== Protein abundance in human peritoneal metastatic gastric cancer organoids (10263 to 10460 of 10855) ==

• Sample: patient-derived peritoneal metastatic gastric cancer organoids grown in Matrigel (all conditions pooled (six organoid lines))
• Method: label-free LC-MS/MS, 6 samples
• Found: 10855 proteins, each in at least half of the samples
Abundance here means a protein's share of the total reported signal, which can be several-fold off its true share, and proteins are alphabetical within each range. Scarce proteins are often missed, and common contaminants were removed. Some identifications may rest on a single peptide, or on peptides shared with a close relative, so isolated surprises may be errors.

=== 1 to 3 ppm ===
• ABHD14A, Protein ABHD14A [Q9BUJ0]
• ABLIM2, Actin-binding LIM protein 2 [Q6H8Q1]
• APOL3, Apolipoprotein L3 [O95236]
• ARHGAP44, Rho GTPase-activating protein 44 [Q17R89]
• ARHGEF3, Rho guanine nucleotide exchange factor 3 [Q9NR81]
• ARSJ, Arylsulfatase J [Q5FYB0]
• ASXL1, Polycomb group protein ASXL1 [Q8IXJ9]
• ATP6V1C2, V-type proton ATPase subunit C 2 [Q8NEY4]
• ATXN7L2, Ataxin-7-like protein 2 [Q5T6C5]
• BBS1, BBSome complex member BBS1 [Q8NFJ9]
• C2, Complement C2 [P06681]
• C4orf19
• CCRL2, C-C chemokine receptor-like 2 [O00421]
• CCSAP, Centriole, cilia and spindle-associated protein [Q6IQ19]
• CDCA4, Cell division cycle-associated protein 4 [Q9BXL8]
• CDH6, Cadherin-6 [P55285]
• CFAP43, Cilia- and flagella-associated protein 43 [Q8NDM7]
• CNTN2, Contactin-2 [Q02246]
• COQ2, 4-hydroxybenzoate polyprenyltransferase, mitochondrial [Q96H96]
• CSPG4, Chondroitin sulfate proteoglycan 4 [Q6UVK1]
• CYP2R1, Vitamin D 25-hydroxylase [Q6VVX0]
• DDX12P, Putative ATP-dependent DNA helicase DDX12 [Q92771]
• DDX3Y, ATP-dependent RNA helicase DDX3Y [O15523]
• DGAT2, Diacylglycerol O-acyltransferase 2 [Q96PD7]
• DONSON, Protein downstream neighbor of Son [Q9NYP3]
• DUS4L, tRNA-dihydrouridine(20a/20b) synthase [NAD(P)+]-like [O95620]
• EFNA3, Ephrin-A3 [P52797]
• ELL2, RNA polymerase II elongation factor ELL2 [O00472]
• EPB42, Protein 4.2 [P16452]
• EPHX3, Epoxide hydrolase 3 [Q9H6B9]
• ERCC8, DNA excision repair protein ERCC-8 [Q13216]
• ERVK3-1
• ETV4, ETS translocation variant 4 [P43268]
• FAHD2B, Oxaloacetate tautomerase FAHD2B, mitochondrial [Q6P2I3]
• FAM20C, Extracellular serine/threonine protein kinase FAM20C [Q8IXL6]
• FAM222B, Protein FAM222B [Q8WU58]
• FFAR4, Free fatty acid receptor 4 [Q5NUL3]
• FGFR1, Fibroblast growth factor receptor 1 [P11362]
• FRAS1, Extracellular matrix organizing protein FRAS1 [Q86XX4]
• GPATCH2L, G patch domain-containing protein 2-like [Q9NWQ4]
• GPC6, Glypican-6 [Q9Y625]
• GREB1L, GREB1-like protein [Q9C091]
• HBP1, HMG box-containing protein 1 [O60381]
• HIVEP1, Zinc finger protein 40 [P15822]
• HMGXB3, HMG domain-containing protein 3 [Q12766]
• HSD17B13, 17-beta-hydroxysteroid dehydrogenase 13 [Q7Z5P4]
• HSPBAP1, HSPB1-associated protein 1 [Q96EW2]
• IGF2, Insulin-like growth factor 2 [P01344]
• IL27RA, Interleukin-27 receptor subunit alpha [Q6UWB1]
• INSIG1, Insulin-induced gene 1 protein [O15503]
• IRAK3, Interleukin-1 receptor-associated kinase 3 [Q9Y616]
• ITPKB, Inositol-trisphosphate 3-kinase B [P27987]
• KCTD6, BTB/POZ domain-containing protein KCTD6 [Q8NC69]
• KIAA0232, Uncharacterized protein KIAA0232 [Q92628]
• KIF26B, Kinesin-like protein KIF26B [Q2KJY2]
• LGALS2, Galectin-2 [P05162]
• LRRN1, Leucine-rich repeat neuronal protein 1 [Q6UXK5]
• LTBP3, Latent-transforming growth factor beta-binding protein 3 [Q9NS15]
• MAGEF1, Melanoma-associated antigen F1 [Q9HAY2]
• MAP10, Microtubule-associated protein 10 [Q9P2G4]
• MATN2, Matrilin-2 [O00339]
• MCPH1, Microcephalin [Q8NEM0]
• MEF2A, Myocyte-specific enhancer factor 2A [Q02078]
• MEGF9, Multiple epidermal growth factor-like domains protein 9 [Q9H1U4]
• METTL25B, Methyltransferase-like protein 25B [Q96FB5]
• MFSD14B, Hippocampus abundant transcript-like protein 1 [Q5SR56]
• MIDN, Midnolin [Q504T8]
• MKNK2, MAP kinase-interacting serine/threonine-protein kinase 2 [Q9HBH9]
• MMP17, Matrix metalloproteinase-17 [Q9ULZ9]
• MMRN1, Multimerin-1 [Q13201]
• MRFAP1L2, MORF4 family associated protein 1 like 2 [B2RBV5]
• MYNN, Myoneurin [Q9NPC7]
• NAA60, N-alpha-acetyltransferase 60 [Q9H7X0]
• NAALAD2, N-acetylated-alpha-linked acidic dipeptidase 2 [Q9Y3Q0]
• NAIP, Baculoviral IAP repeat-containing protein 1 [Q13075]
• NAV2, Neuron navigator 2 [Q8IVL1]
• NBPF11, NBPF family member NBPF11 [Q86T75]
• NECTIN3, Nectin-3 [Q9NQS3]
• NEIL3, Endonuclease 8-like 3 [Q8TAT5]
• NLRC5, Protein NLRC5 [Q86WI3]
• NPIPB11, Nuclear pore complex-interacting protein family member B11 [E5RHQ5]
• NR1D1, Nuclear receptor subfamily 1 group D member 1 [P20393]
• NR4A1, Nuclear receptor subfamily 4immunitygroup A member 1 [P22736]
• OTX1, Homeobox protein OTX1 [P32242]
• OVOL1, Putative transcription factor Ovo-like 1 [O14753]
• PET100, Protein PET100 homolog, mitochondrial [P0DJ07]
• PHETA2, Sesquipedalian-2 [Q6ICB4]
• PIK3IP1, Phosphoinositide-3-kinase-interacting protein 1 [Q96FE7]
• PITPNM3, Membrane-associated phosphatidylinositol transfer protein 3 [Q9BZ71]
• PLSCR4, Phospholipid scramblase 4 [Q9NRQ2]
• POLH, DNA polymerase eta [Q9Y253]
• PRIMPOL, DNA-directed primase/polymerase protein [Q96LW4]
• PRKAR2B, cAMP-dependent protein kinase type II-beta regulatory subunit [P31323]
• RASSF10, Ras association domain-containing protein 10 [A6NK89]
• RBM48, RNA-binding protein 48 [Q5RL73]
• RELN, Reelin [P78509]
• S100A12, Protein S100-A12 [P80511]
• S100PBP, S100P-binding protein [Q96BU1]
• SIDT1, SID1 transmembrane family member 1 [Q9NXL6]
• SLC25A39, Mitochondrial glutathione transporter SLC25A39 [Q9BZJ4]
• SLC3A1, Amino acid transporter heavy chain SLC3A1 [Q07837]
• SLC46A1, Proton-coupled folate transporter [Q96NT5]
• SLC7A2, Cationic amino acid transporter 2 [P52569]
• SOX21, Transcription factor SOX-21 [Q9Y651]
• SPA17, Sperm surface protein Sp17 [Q15506]
• SPOPL, Speckle-type POZ protein-like [Q6IQ16]
• SPPL3, Signal peptide peptidase-like 3 [Q8TCT6]
• SSBP2, Single-stranded DNA-binding protein 2 [P81877]
• TBC1D32, Protein broad-minded [Q96NH3]
• TBCCD1, TBCC domain-containing protein 1 [Q9NVR7]
• TCAIM, T-cell activation inhibitor, mitochondrial [Q8N3R3]
• THEMIS2, Protein THEMIS2 [Q5TEJ8]
• THRA, Thyroid hormone receptor alpha [P10827]
• TIAM1, Rho guanine nucleotide exchange factor TIAM1 [Q13009]
• TM2D2, TM2 domain-containing protein 2 [Q9BX73]
• TMEM171, Transmembrane protein 171 [Q8WVE6]
• TRMO, tRNA (adenine(37)-N6)-methyltransferase [Q9BU70]
• TRMT12, tRNA wybutosine-synthesizing protein 2 homolog [Q53H54]
• TSBP1, Testis-expressed basic protein 1 [Q5SRN2]
• TUSC1, Tumor suppressor candidate gene 1 protein [Q2TAM9]
• UBXN10, UBX domain-containing protein 10 [Q96LJ8]
• USHBP1, Harmonin-binding protein USHBP1 [Q8N6Y0]
• VAV1, Proto-oncogene vav [P15498]
• ZFAT, Zinc finger protein ZFAT [Q9P243]
• ZFP37, Zinc finger protein 37 homolog [Q9Y6Q3]
• ZFP90, Zinc finger protein 90 homolog [Q8TF47]
• ZNF14, Zinc finger protein 14 [P17017]
• ZNF160, Zinc finger protein 160 [Q9HCG1]
• ZNF174, Zinc finger protein 174 [Q15697]
• ZNF239, Zinc finger protein 239 [Q16600]
• ZNF274, Neurotrophin receptor-interacting factor homolog [Q96GC6]
• ZNF275, Zinc finger protein 275 [Q9NSD4]
• ZNF28, Zinc finger protein 28 [P17035]
• ZNF35, Zinc finger protein 35 [P13682]
• ZNF398, Zinc finger protein 398 [Q8TD17]
• ZNF430, Zinc finger protein 430 [Q9H8G1]
• ZNF506, Zinc finger protein 506 [Q5JVG8]
• ZNF587, Zinc finger protein 587 [Q96SQ5]
• ZNF597, Zinc finger protein 597 [Q96LX8]
• ZNF746, Zinc finger protein 746 [Q6NUN9]
• ZNF76, Zinc finger protein 76 [P36508]
• ZNF780A, Zinc finger protein 780A [O75290]
• ZNF784, Zinc finger protein 784 [Q8NCA9]
• ZNF850, Zinc finger protein 850 [A8MQ14]
• ZSCAN25, Zinc finger and SCAN domain-containing protein 25 [Q6NSZ9]

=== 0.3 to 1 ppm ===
• ADCY7, Adenylate cyclase type 7 [P51828]
• ADIPOR2, Adiponectin receptor protein 2 [Q86V24]
• AOAH, Acyloxyacyl hydrolase [P28039]
• ASB8, Ankyrin repeat and SOCS box protein 8 [Q9H765]
• ATP1A2, Sodium/potassium-transporting ATPase subunit alpha-2 [P50993]
• B3GNT6, Acetylgalactosaminyl-O-glycosyl-glycoprotein beta-1,3-N-acetylglucosaminyltransferase [Q6ZMB0]
• C1orf159, Uncharacterized protein C1orf159 [Q96HA4]
• CACNA1E, Voltage-dependent R-type calcium channel subunit alpha-1E [Q15878]
• CARMIL2, Capping protein, Arp2/3 and myosin-I linker protein 2 [Q6F5E8]
• CGRRF1, Cell growth regulator with RING finger domain protein 1 [Q99675]
• CYP1B1, Cytochrome P450 1B1 [Q16678]
• DEDD, Death effector domain-containing protein [O75618]
• DUSP19, Dual specificity protein phosphatase 19 [Q8WTR2]
• ERMN, Ermin [Q8TAM6]
• FUT10, GDP-fucose protein O-fucosyltransferase 3 [Q6P4F1]
• GAB2, GRB2-associated-binding protein 2 [Q9UQC2]
• GDPD5, Glycerophosphodiester phosphodiesterase domain-containing protein 5 [Q8WTR4]
• IRF5, Interferon regulatory factor 5 [Q13568]
• LOC122526780, Uncharacterized protein
• METRN, Meteorin [Q9UJH8]
• MILR1, Allergin-1 [Q7Z6M3]
• MLXIPL, Carbohydrate-responsive element-binding protein [Q9NP71]
• MMP19, Matrix metalloproteinase-19 [Q99542]
• MYO7A, Unconventional myosin-VIIa [Q13402]
• PDGFC, Platelet-derived growth factor C [Q9NRA1]
• PDK4, [Pyruvate dehydrogenase (acetyl-transferring)] kinase isozyme 4, mitochondrial [Q16654]
• PHF19, PHD finger protein 19 [Q5T6S3]
• PKP1, Plakophilin-1 [Q13835]
• PPP1R12B, Protein phosphatase 1 regulatory subunit 12B [O60237]
• PRMT2, Protein arginine N-methyltransferase 2 [P55345]
• RAB3IL1, Guanine nucleotide exchange factor for Rab-3A [Q8TBN0]
• RNF19A, E3 ubiquitin-protein ligase RNF19A [Q9NV58]
• RPS10P5, Putative ribosomal protein eS10-like [Q9NQ39]
• SCN1B, Sodium channel regulatory subunit beta-1 [Q07699]
• SLC39A8, Metal cation symporter ZIP8 [Q9C0K1]
• SP6, Transcription factor Sp6 [Q3SY56]
• SPIN2A/SPIN2B, Spindlin-2A [Q99865]
• SPIN4, Spindlin-4 [Q56A73]
• TBATA, Protein TBATA [Q96M53]
• TMEM64, Transmembrane protein 64 [Q6YI46]
• TP53INP2, Tumor protein p53-inducible nuclear protein 2 [Q8IXH6]
• TRIM37, E3 ubiquitin-protein ligase TRIM37 [O94972]
• ZCWPW1, Zinc finger CW-type PWWP domain protein 1 [Q9H0M4]
• ZFYVE28, Lateral signaling target protein 2 homolog [Q9HCC9]
• ZMAT3, Zinc finger matrin-type protein 3 [Q9HA38]
• ZMYM5, Zinc finger MYM-type protein 5 [Q9UJ78]
• ZMYND19, Zinc finger MYND domain-containing protein 19 [Q96E35]
• ZNF263, Zinc finger protein 263 [O14978]
• ZNF358, Zinc finger protein 358 [Q9NW07]
• ZNF410, Zinc finger protein 410 [Q86VK4]
• ZNF670, Zinc finger protein 670 [Q9BS34]
• ZNF771, Zinc finger protein 771 [Q7L3S4]
• ZSWIM3, Zinc finger SWIM domain-containing protein 3 [Q96MP5]